HDAC2, Histone deacetylase 2, Sus scrofa

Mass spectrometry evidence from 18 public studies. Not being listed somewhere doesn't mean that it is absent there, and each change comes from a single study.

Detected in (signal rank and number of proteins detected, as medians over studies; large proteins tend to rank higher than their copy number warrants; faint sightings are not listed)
- cecum — no. 530 of 3500 (1 study)
- granulosa cells — no. 690 of 3700 (2 studies, 330 to 1100)
- lung — no. 910 of 4200 (2 studies, 760 to 1100)
- ileum — no. 820 of 3300 (1 study)
- endometrium — no. 1200 of 5100 (1 study)
- peripheral blood mononuclear cells — no. 920 of 2800 (1 study)
- jejunum — no. 1200 of 3500 (1 study)
- proximal colon — no. 1200 of 3500 (1 study)
- distal colon — no. 1200 of 3200 (1 study)
- stomach fundus — no. 1100 of 2400 (1 study)
- pituitary gland — no. 1900 of 6400 (1 study)
- pancreatic ductal organoids — no. 2400 of 8300 (1 study)
- duodenum — no. 1600 of 3500 (1 study)
- longissimus dorsi muscle — no. 2000 of 5100 (1 study)
- breast — no. 1300 of 2200 (1 study)
- airway leukocytes — no. 1400 of 2400 (1 study)
- stomach pylorus — no. 1600 of 3000 (1 study)
- skeletal muscle — no. 1800 of 3000 (1 study)
- anterior pituitary cells — no. 3000 of 6400 (1 study)
- pancreas — no. 3100 of 6500 (2 studies, 1800 to 4500)
- right ventricle — no. 3100 of 5000 (1 study)
- right atrium — no. 3200 of 5200 (1 study)
- left atrium — no. 3300 of 5200 (1 study)
- liver — no. 3400 of 5600 (1 study)
- caudate nucleus — no. 3300 of 5100 (1 study)
- left ventricle — no. 3400 of 5000 (1 study)

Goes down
- 6 months vs 0 months old, large-body Lijiang pigs, in longissimus dorsi muscle of large-body Lijiang pigs: 2.1× (n=3)